Title: Homo sapiens REM2 (GTP-binding protein REM 2)

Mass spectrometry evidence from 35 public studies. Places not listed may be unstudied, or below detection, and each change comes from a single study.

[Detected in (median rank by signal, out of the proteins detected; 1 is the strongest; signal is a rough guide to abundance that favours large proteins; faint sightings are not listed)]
• pluripotent stem cell-derived neurons | rank 680 of 4100 (1 study)
• 2-cell embryo | rank 1400 of 6100 (1 study)
• germinal vesicle oocytes | rank 1400 of 6000 (1 study)
• iPSC-derived dopaminergic neurons | rank 2000 of 8800 (1 study)
• iPSC-derived cortical neurons | rank 2100 of 5500 (2 studies, 1400 to 2700)
• iPSC-derived neurons | rank 2400 of 6600 (3 studies, 2200 to 3900)
• hippocampal graft (Homo sapiens with Mus musculus) | rank 2800 of 7600 (1 study)
• iPSC-derived neuronal cells | rank 3100 of 7600 (1 study)
• iPSC-derived neural cells | rank 3200 of 8300 (1 study)
• induced neurons | rank 3000 of 7000 (4 studies, 370 to 4300)
• blastocyst | rank 2800 of 5800 (1 study)
• brainstem organoids | rank 2100 of 3000 (1 study)
• medulloblastoma | rank 3500 of 8200 (1 study)
• medulloblastoma tumor | rank 3500 of 8300 (1 study)
• telencephalic organoids | rank 3100 of 5900 (1 study)
• neurons | rank 3100 of 5800 (1 study)
• cerebral organoids | rank 3600 of 7500 (3 studies, 3500 to 4000)
• double-positive cells | rank 3200 of 5800 (1 study)
• cortical organoids | rank 3000 of 4900 (1 study)
• brain organoids (Homo sapiens with Oropouche virus) | rank 3300 of 5200 (1 study)
• MAST109 cells | rank 4400 of 8700 (1 study)
• KCNR cells | rank 5100 of 8700 (1 study)
• prefrontal cortex | rank 5300 of 8500 (1 study)
• SH-SY5Y cells | rank 5400 of 8700 (1 study)
• Mast97 cells | rank 5700 of 8700 (1 study)

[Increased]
• 10-week cortical organoids differentiated from human induced pluripotent stem cells vs human induced pluripotent stem cells (UCLiOO017-A-1 line) | cortical organoids (IDMA medium) vs undifferentiated iPSCs | quantified only in IDMA organoid (n=3)
• 10-week cortical organoids differentiated from human induced pluripotent stem cells vs human induced pluripotent stem cells (UCLiOO017-A-1 line) | cortical organoids (BrainPhys medium) vs undifferentiated iPSCs | quantified only in BrainPhys organoid (n=3)
• human neural stem cells differentiated in culture for 14 days vs human neural stem cells in culture | 14 days of differentiation (PBS) vs undifferentiated | 7.8-fold (n=3)
• human hiPSC-derived Ngn2-induced neurons vs human hiPSCs | Ngn2-induced neurons (18 days) vs hiPSCs | 13-fold (n=2)
• H9 human embryonic stem cells differentiating into induced neurons by NGN2 induction | day 10 vs day 0 of neuronal differentiation | 2-fold (n=2)
• H9 human embryonic stem cells differentiating into induced neurons by NGN2 induction | day 12 vs day 0 of neuronal differentiation | 2.7-fold (n=2)
• human H9 embryonic stem cell-derived induced neurons at day 12 of differentiation | FAM134C-GFP rescue vs double knockout without rescue | 1.5-fold (n=3)
• human iPSC-derived cells carrying doxycycline-inducible NGN2, cultured feeder-free | day 7 of neuronal induction vs undifferentiated iPSCs | quantified only in Day 7 neurons (n=3)
• human iPSC-derived cells carrying doxycycline-inducible NGN2, cultured feeder-free | day 14 of neuronal induction vs undifferentiated iPSCs | quantified only in Day 14 neurons (n=3)
• human NGN3-inducible iPSC-derived neurons (NGN3m line) differentiated in culture | day 3 vs day 0 of doxycycline-induced NGN3 differentiation | quantified only in Day 3 (n=3)
• human NGN3-inducible iPSC-derived neurons (NGN3m line) differentiated in culture | day 5 vs day 0 of doxycycline-induced NGN3 differentiation | quantified only in Day 5 (n=3)
• human NGN3-inducible iPSC-derived neurons (NGN3m line) differentiated in culture | day 5 vs day 3 of doxycycline-induced NGN3 differentiation | 2.1-fold (n=3)
• human LUHMES cells differentiated towards neurons in culture | day 15 of differentiation vs day 0, wild type | quantified only in WT day 15 (n=3)
• human iPSC-derived patterned motor neurons | differentiation time point 10 vs time point 1 | 11-fold (n=2)
• human SH-SY5Y neuroblastoma cells | differentiated vs undifferentiated, wild type | quantified only in Diff WT (n=3)

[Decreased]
• H9 human embryonic stem cells differentiating into induced neurons by NGN2 induction | day 1 vs day 0 of neuronal differentiation | 2.1-fold (n=2)
• H9 human embryonic stem cells differentiating into induced neurons by NGN2 induction | day 2 vs day 0 of neuronal differentiation | 1.9-fold (n=2)
• H9 human embryonic stem cells differentiating into induced neurons by NGN2 induction | day 4 vs day 0 of neuronal differentiation | 3.4-fold (n=2)
• day-12 induced neurons derived from human H9 embryonic stem cells | FAM134A/B/C, TEX264 and CCPG1 quintuple knockout vs wild type | 1.3-fold (n=3)
• day-12 induced neurons derived from human H9 embryonic stem cells | ATG12 knockout vs wild type | 1.5-fold (n=3)
• human iPSC-derived NGN2-induced glial-free excitatory neurons (igNeurons) differentiated from iPSCs | 9 days of differentiation vs undifferentiated iPSCs | 2.9-fold (n=3)
• human iPSC-derived NGN2-induced glial-free excitatory neurons (igNeurons) differentiated from iPSCs | day 40 neurons vs undifferentiated iPSCs | 2.5-fold (n=3)
• hSYN1::dTomato-positive cells FACS-sorted from telencephalic organoids grown from human H9 dual reporter stem cells | day 120 vs day 40 in hSYN1::dTomato+ neurons | 1.4-fold (n=3)
• pancreatic cells differentiated in vitro from human embryonic stem cell line HUES8 | day 59 duct-like organoids vs day 13 pancreatic progenitors | 1.6-fold (n=3)
• neurons differentiated from human pluripotent stem cells | fragile X syndrome vs control | 2-fold (n=4)
• human SH-SY5Y neuroblastoma cells | heterozygous USP7 knockout vs wild type, differentiated | 3.7-fold (n=3)

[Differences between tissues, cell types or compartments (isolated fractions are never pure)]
• Homo sapiens iPSC-derived cortical neurons | neurites vs somata, wild-type ZNF804A | 1.5-fold higher (n=5)
• Homo sapiens | hSYN1::dTomato+ neurons vs SOX2::EGFP+ progenitors at day 40 | 2-fold higher (n=3)

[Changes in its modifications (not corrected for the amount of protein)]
• S27 phosphorylation (Q8IYK8): human iPSC-derived alveolar epithelial type 2 cells carrying doxycycline-inducible KRAS G12D | doxycycline-induced KRAS G12D vs vehicle | 1.4-fold higher (n=4)
• S27 phosphorylation (Q8IYK8): human pluripotent stem cells differentiating into cerebral organoids | 4 days vs 0 min of differentiation | 1.5-fold higher (n=4)
• S27 phosphorylation (Q8IYK8): human pluripotent stem cells differentiating into cerebral organoids | 8 days vs 0 min of differentiation | 2.4-fold higher (n=4)
• S295 phosphorylation (Q8IYK8): human pluripotent stem cells differentiating into cerebral organoids | 8 days vs 0 min of differentiation | 2.4-fold higher (n=4)
• T31 phosphorylation (Q8IYK8): human iPSC-derived alveolar epithelial type 2 cells carrying doxycycline-inducible KRAS G12D | doxycycline-induced KRAS G12D vs vehicle | 1.4-fold higher (n=4)